# Zinc finger CCCH domain-containing protein 45 (Os06g0677700), Oryza sativa

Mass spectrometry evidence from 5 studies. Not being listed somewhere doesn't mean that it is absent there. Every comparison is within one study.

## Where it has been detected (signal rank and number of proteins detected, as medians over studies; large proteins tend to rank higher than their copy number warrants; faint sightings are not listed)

- leaf (Oryza sativa with Magnaporthe oryzae)  rank 1600 of 2300 (1 study)
- leaf  rank 3700 of 6800 (4 studies, 1500 to 4600)

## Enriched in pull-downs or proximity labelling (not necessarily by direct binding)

- pull-down from GPX1-overexpressing line vs wild type — pull-downs from native extracts of 2-week-old rice seedlings — 5.9x (n=3)